# Gallus gallus AGFG1 – Arf-GAP domain-containing protein [A0A1D5P882]

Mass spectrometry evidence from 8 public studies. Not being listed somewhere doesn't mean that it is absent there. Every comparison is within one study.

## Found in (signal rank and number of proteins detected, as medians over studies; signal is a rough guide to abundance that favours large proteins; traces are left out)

bursa of Fabricius (Gallus gallus with Reticuloendotheliosis virus)	rank 460 of 5600 (1 study)
liver	rank 2100 of 5300 (1 study)
brain	rank 2300 of 6300 (1 study)
DT40 cells	rank 2200 of 5100 (2 studies, 2100 to 2300)
chondrogenic micromass culture	rank 3500 of 5900 (1 study)
midbrain	rank 3600 of 5800 (1 study)

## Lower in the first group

chondrogenic micromass cultures from chicken embryonic limb bud chondroprogenitor cells | day 6 vs day 1 of chondrogenic culture | 3.9-fold (n=3)

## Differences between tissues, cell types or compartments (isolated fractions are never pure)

Gallus gallus embryo cells | migrasomes (trypsin) vs cell body | 1.5-fold lower (n=2)